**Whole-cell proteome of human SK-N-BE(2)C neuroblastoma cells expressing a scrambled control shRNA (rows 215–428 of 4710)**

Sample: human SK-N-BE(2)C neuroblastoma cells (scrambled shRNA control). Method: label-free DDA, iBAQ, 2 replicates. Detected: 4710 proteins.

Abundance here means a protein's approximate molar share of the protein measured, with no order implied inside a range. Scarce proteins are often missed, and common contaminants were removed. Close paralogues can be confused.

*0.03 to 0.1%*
symbol	accession	protein name
ACAT1	P24752	Acetyl-CoA acetyltransferase, mitochondrial
ACO2	Q99798	Aconitate hydratase, mitochondrial
AK2	P54819	Adenylate kinase 2, mitochondrial
ANP32A	P39687	Acidic leucine-rich nuclear phosphoprotein 32 family member A
ANP32B	Q92688	Acidic leucine-rich nuclear phosphoprotein 32 family member B
ANP32E	Q9BTT0	Acidic leucine-rich nuclear phosphoprotein 32 family member E
ANXA2/ANXA2P2	P07355	Annexin A2
APEX1	P27695	DNA repair nuclease/redox regulator APEX1
ARF3/ARF1	P61204	ADP-ribosylation factor 3
ATIC	P31939	Bifunctional purine biosynthesis protein ATIC
ATOX1	O00244	Copper transport protein ATOX1
ATP1A1	P05023	Sodium/potassium-transporting ATPase subunit alpha-1
ATP5PF	P18859	ATP synthase peripheral stalk subunit F6, mitochondrial
ATP5PO	P48047	ATP synthase peripheral stalk subunit OSCP, mitochondrial
BSG	P35613	Basigin
BTF3	P20290	Transcription factor BTF3
C1QBP	Q07021	Complement component 1 Q subcomponent-binding protein, mitochondrial
CACYBP	Q9HB71	Calcyclin-binding protein
CALR	P27797	Calreticulin
CALU	O43852	Calumenin
CANX	P27824	Calnexin
CAPZA1	P52907	F-actin-capping protein subunit alpha-1
CAPZB	P47756	F-actin-capping protein subunit beta
CBX5	P45973	Chromobox protein homolog 5
CCT4	P50991	T-complex protein 1 subunit delta
CCT5	P48643	T-complex protein 1 subunit epsilon
CCT6A	P40227	T-complex protein 1 subunit zeta
CCT7	Q99832	T-complex protein 1 subunit eta
CDK1	P06493	Cyclin-dependent kinase 1
CHCHD2/CHCHD2P9	Q9Y6H1	Coiled-coil-helix-coiled-coil-helix domain-containing protein 2
CKMT1A	P12532	Creatine kinase U-type, mitochondrial
CKS1B	P61024	Cyclin-dependent kinases regulatory subunit 1
CLIC1	O00299	Chloride intracellular channel protein 1
CLTC	Q00610	Clathrin heavy chain 1
CNN3	Q15417	Calponin-3
COX4I1	P13073	Cytochrome c oxidase subunit 4 isoform 1, mitochondrial
COX5A	P20674	Cytochrome c oxidase subunit 5A, mitochondrial
COX5B	P10606	Cytochrome c oxidase subunit 5B, mitochondrial
COX6B1	P14854	Cytochrome c oxidase subunit 6B1
COX6C	P09669	Cytochrome c oxidase subunit 6C
COX7A2	P14406	Cytochrome c oxidase subunit 7A2, mitochondrial
CPLX2	Q6PUV4	Complexin-2
CRIP2	P52943	Cysteine-rich protein 2
CSE1L	P55060	Exportin-2
DCTPP1	Q9H773	dCTP pyrophosphatase 1
DDX17	Q92841	Probable ATP-dependent RNA helicase DDX17
DDX21	Q9NR30	Nucleolar RNA helicase 2
DDX5	P17844	Probable ATP-dependent RNA helicase DDX5
DHX9	Q08211	ATP-dependent RNA helicase A
DSTN	P60981	Destrin
DUT	P33316	Deoxyuridine 5'-triphosphate nucleotidohydrolase, mitochondrial
DYNLL1	P63167	Dynein light chain 1, cytoplasmic
DYNLRB1/DYNLRB2	Q9NP97	Dynein light chain roadblock-type 1
EEF1B2	P24534	Elongation factor 1-beta
EEF1D	P29692	Elongation factor 1-delta
EEF1G	P26641	Elongation factor 1-gamma
EIF1/EIF1B	P41567	Eukaryotic translation initiation factor 1
EIF2S1	P05198	Eukaryotic translation initiation factor 2 subunit 1
EIF2S3/EIF2S3B	P41091	Eukaryotic translation initiation factor 2 subunit 3
EIF3D	O15371	Eukaryotic translation initiation factor 3 subunit D
EIF3F	O00303	Eukaryotic translation initiation factor 3 subunit F
EIF3M	Q7L2H7	Eukaryotic translation initiation factor 3 subunit M
EIF4H	Q15056	Eukaryotic translation initiation factor 4H
EIF6	P56537	Eukaryotic translation initiation factor 6
ELOC	Q15369	Elongin-C
ERP29	P30040	Endoplasmic reticulum resident protein 29
ETFA	P13804	Electron transfer flavoprotein subunit alpha, mitochondrial
ETFB	P38117	Electron transfer flavoprotein subunit beta
FASN	P49327	Fatty acid synthase
FBL	P22087	rRNA 2'-O-methyltransferase fibrillarin
FKBP1A	P62942	Peptidyl-prolyl cis-trans isomerase FKBP1A
FKBP3	Q00688	Peptidyl-prolyl cis-trans isomerase FKBP3
FKBP4	Q02790	Peptidyl-prolyl cis-trans isomerase FKBP4
FUBP1	Q96AE4	Far upstream element-binding protein 1
FUS	P35637	RNA-binding protein FUS
G3BP1	Q13283	Ras GTPase-activating protein-binding protein 1
GANAB	Q14697	Neutral alpha-glucosidase AB
GDI2	P50395	Rab GDP dissociation inhibitor beta
GLO1	Q04760	Lactoylglutathione lyase
GNB1	P62873	Guanine nucleotide-binding protein G(I)/G(S)/G(T) subunit beta-1
H1-10	Q92522	Histone H1.10
HADHA	P40939	Trifunctional enzyme subunit alpha, mitochondrial
HDGF	P51858	Hepatoma-derived growth factor
HMGB3	O15347	High mobility group protein B3
HNRNPA0	Q13151	Heterogeneous nuclear ribonucleoprotein A0
HNRNPDL	O14979	Heterogeneous nuclear ribonucleoprotein D-like
HNRNPF	P52597	Heterogeneous nuclear ribonucleoprotein F
HNRNPH3	P31942	Heterogeneous nuclear ribonucleoprotein H3
HSP90AB2P	Q58FF8	Putative heat shock protein HSP 90-beta 2
HSPA1B/HSPA1A	P0DMV9	Heat shock 70 kDa protein 1B
HSPA4	P34932	Heat shock 70 kDa protein 4
ILF2	Q12905	Interleukin enhancer-binding factor 2
ILF3	Q12906	Interleukin enhancer-binding factor 3
IMPDH2	P12268	Inosine-5'-monophosphate dehydrogenase 2
ITPA	Q9BY32	Inosine triphosphate pyrophosphatase
KPNA2	P52292	Importin subunit alpha-1
KPNB1	Q14974	Importin subunit beta-1
LMNA	P02545	Prelamin-A/C
LMNB1	P20700	Lamin-B1
LRPPRC	P42704	Leucine-rich PPR motif-containing protein, mitochondrial
LRRC59	Q96AG4	Leucine-rich repeat-containing protein 59
LSM2	Q9Y333	U6 snRNA-associated Sm-like protein LSm2
LSM3	P62310	U6 snRNA-associated Sm-like protein LSm3
MAGOHB	Q96A72	Protein mago nashi homolog 2
MAPRE1	Q15691	Microtubule-associated protein RP/EB family member 1
MATR3	P43243	Matrin-3
MDH1	P40925	Malate dehydrogenase, cytoplasmic
MRPL12	P52815	Large ribosomal subunit protein bL12m
MT-CO2	P00403	Cytochrome c oxidase subunit 2
MTHFD1	P11586	C-1-tetrahydrofolate synthase, cytoplasmic
MYL12A/MYL12B/MYL9	P19105	Myosin regulatory light chain 12A
MYL6	P60660	Myosin light polypeptide 6
NDUFA4	O00483	Cytochrome c oxidase subunit NDUFA4
NDUFA5	Q16718	NADH dehydrogenase [ubiquinone] 1 alpha subcomplex subunit 5
NIPSNAP1	Q9BPW8	Protein NipSnap homolog 1
NOP10	Q9NPE3	H/ACA ribonucleoprotein complex subunit 3
NOP58	Q9Y2X3	Nucleolar protein 58
NUTF2	P61970	Nuclear transport factor 2
P4HB	P07237	Protein disulfide-isomerase
PABPC1	P11940	Polyadenylate-binding protein 1
PAFAH1B2	P68402	Platelet-activating factor acetylhydrolase IB subunit alpha2
PARP1	P09874	Poly [ADP-ribose] polymerase 1
PCBP1	Q15365	Poly(rC)-binding protein 1
PCMT1	P22061	Protein-L-isoaspartate(D-aspartate) O-methyltransferase
PCNA	P12004	Proliferating cell nuclear antigen
PDCD5	O14737	Programmed cell death protein 5
PDIA4	P13667	Protein disulfide-isomerase A4
PFDN2	Q9UHV9	Prefoldin subunit 2
PFDN6	O15212	Prefoldin subunit 6
PGD	P52209	6-phosphogluconate dehydrogenase, decarboxylating
PNP	P00491	Purine nucleoside phosphorylase
PPP1CA	P62136	Serine/threonine-protein phosphatase PP1-alpha catalytic subunit
PPP2CA	P67775	Serine/threonine-protein phosphatase 2A catalytic subunit alpha isoform
PPP2R1A	P30153	Serine/threonine-protein phosphatase 2A 65 kDa regulatory subunit A alpha isoform
PRDX3	P30048	Thioredoxin-dependent peroxide reductase, mitochondrial
PRDX4	Q13162	Peroxiredoxin-4
PRKCSH	P14314	Glucosidase 2 subunit beta
PRMT1	Q99873	Protein arginine N-methyltransferase 1
PRPH	P41219	Peripherin
PSAT1	Q9Y617	Phosphoserine aminotransferase
PSMA5	P28066	Proteasome subunit alpha type-5
PSMA7	O14818	Proteasome subunit alpha type-7
PSMB1	P20618	Proteasome subunit beta type-1
PSME3	P61289	Proteasome activator complex subunit 3
QDPR	P09417	Dihydropteridine reductase
RAB6A	P20340	Ras-related protein Rab-6A
RAB7A	P51149	Ras-related protein Rab-7a
RAC1	P63000	Ras-related C3 botulinum toxin substrate 1
RBBP4	Q09028	Histone-binding protein RBBP4
RBBP7	Q16576	Histone-binding protein RBBP7
RBM3	P98179	RNA-binding protein 3
RBMX	P38159	RNA-binding motif protein, X chromosome
RHOA	P61586	Transforming protein RhoA
RPL13A	P40429	Large ribosomal subunit protein uL13
RPL15	P61313	Large ribosomal subunit protein eL15
RPL28	P46779	Large ribosomal subunit protein eL28
RPL29	P47914	Large ribosomal subunit protein eL29
RPL31	P62899	Large ribosomal subunit protein eL31
RPL34	P49207	Large ribosomal subunit protein eL34
RPL37A	P61513	Large ribosomal subunit protein eL43
RPN1	P04843	Dolichyl-diphosphooligosaccharide--protein glycosyltransferase subunit 1
RPS15	P62841	Small ribosomal subunit protein uS19
RPS2	P15880	Small ribosomal subunit protein uS5
RPS23	P62266	Small ribosomal subunit protein uS12
RUVBL1	Q9Y265	RuvB-like 1
RUVBL2	Q9Y230	RuvB-like 2
S100A11	P31949	Protein S100-A11
SARS1	P49591	Serine--tRNA ligase, cytoplasmic
SCAMP3	O14828	Secretory carrier-associated membrane protein 3
SEPTIN2	Q15019	Septin-2
SEPTIN7	Q16181	Septin-7
SERBP1	Q8NC51	SERPINE1 mRNA-binding protein 1
SET/SETSIP	Q01105	Protein SET
SHMT2	P34897	Serine hydroxymethyltransferase, mitochondrial
SLC25A3	Q00325	Solute carrier family 25 member 3
SLC25A5	P05141	ADP/ATP translocase 2
SLIRP	Q9GZT3	SRA stem-loop-interacting RNA-binding protein, mitochondrial
SNRPC	P09234	U1 small nuclear ribonucleoprotein C
SNRPD2	P62316	Small nuclear ribonucleoprotein Sm D2
SNRPD3	P62318	Small nuclear ribonucleoprotein Sm D3
SNX3	O60493	Sorting nexin-3
SPCS1	Q9Y6A9	Signal peptidase complex subunit 1
SRM	P19623	Spermidine synthase
SRP14	P37108	Signal recognition particle 14 kDa protein
SRP9	P49458	Signal recognition particle 9 kDa protein
SRSF1	Q07955	Serine/arginine-rich splicing factor 1
SRSF2	Q01130	Serine/arginine-rich splicing factor 2
SRSF7	Q16629	Serine/arginine-rich splicing factor 7
SRSF9	Q13242	Serine/arginine-rich splicing factor 9
SSR4	P51571	Translocon-associated protein subunit delta
STIP1	P31948	Stress-induced-phosphoprotein 1
STRAP	Q9Y3F4	Serine-threonine kinase receptor-associated protein
SYNCRIP	O60506	Heterogeneous nuclear ribonucleoprotein Q
TCP1	P17987	T-complex protein 1 subunit alpha
THY1	P04216	Thy-1 membrane glycoprotein
TIMM13	Q9Y5L4	Mitochondrial import inner membrane translocase subunit Tim13
TKT	P29401	Transketolase
TMT1A	Q9H8H3	Thiol S-methyltransferase TMT1A
TOMM22	Q9NS69	Mitochondrial import receptor subunit TOM22 homolog
TPM3	P06753	Tropomyosin alpha-3 chain
TPM4	P67936	Tropomyosin alpha-4 chain
TPT1	P13693	Translationally-controlled tumor protein
TRAP1	Q12931	Heat shock protein 75 kDa, mitochondrial
TUFM	P49411	Elongation factor Tu, mitochondrial
UBA1	P22314	Ubiquitin-like modifier-activating enzyme 1
UBE2D2	P62837	Ubiquitin-conjugating enzyme E2 D2
UBE2I	P63279	SUMO-conjugating enzyme UBC9
UBE2L3	P68036	Ubiquitin-conjugating enzyme E2 L3
UBE2V2	Q15819	Ubiquitin-conjugating enzyme E2 variant 2
UBQLN1	Q9UMX0	Ubiquilin-1
VCP	P55072	Transitional endoplasmic reticulum ATPase
VDAC2	P45880	Non-selective voltage-gated ion channel VDAC2
VIM	P08670	Vimentin
YBX1	P67809	Y-box-binding protein 1